== Homo sapiens MAGEA11 (Melanoma-associated antigen 11) ==

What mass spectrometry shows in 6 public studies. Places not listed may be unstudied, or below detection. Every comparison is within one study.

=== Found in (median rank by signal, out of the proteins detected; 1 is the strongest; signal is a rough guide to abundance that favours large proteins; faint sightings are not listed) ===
* SCaBER cells — no. 2300 of 5400 (1 study)
* U2OS cells — no. 5100 of 9000 (2 studies, 4300 to 6000)
* HT-1080 cells — no. 5600 of 8900 (1 study)
* SK-MEL-2 cells — no. 5600 of 8000 (1 study)

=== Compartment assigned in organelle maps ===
* nucleus/chromatin — U2OS cells